## Arabidopsis thaliana UPL4 (E3 ubiquitin-protein ligase UPL4) [Q9LYZ7]

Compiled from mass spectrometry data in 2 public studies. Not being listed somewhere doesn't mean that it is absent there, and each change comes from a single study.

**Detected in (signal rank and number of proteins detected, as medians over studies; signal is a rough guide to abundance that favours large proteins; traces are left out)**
• seedling	no. 4100 of 5800 (1 study)

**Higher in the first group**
• nitrogen starvation vs control with nitrogen, in Arabidopsis thaliana Col-0 plants: quantified only in nitrogen starvation (n=4)
• nitrogen starvation vs control with nitrogen, in atg5 knockout, in Arabidopsis thaliana plants: 5.5x (n=4)
• nitrogen starvation vs control with nitrogen, in atg7 knockout, in Arabidopsis thaliana plants: 7.2x (n=4)
• nitrogen starvation vs control with nitrogen, in atg8 nine-gene mutant, in Arabidopsis thaliana plants: 6x (n=4)

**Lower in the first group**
• carbon starvation vs control with carbon, in atg5 knockout, in Arabidopsis thaliana plants: 3.6x (n=4)
• carbon starvation vs control with carbon, in atg7 knockout, in Arabidopsis thaliana plants: 4x (n=4)
• carbon starvation vs control with carbon, in atg8 nine-gene mutant, in Arabidopsis thaliana plants: 2.3x (n=4)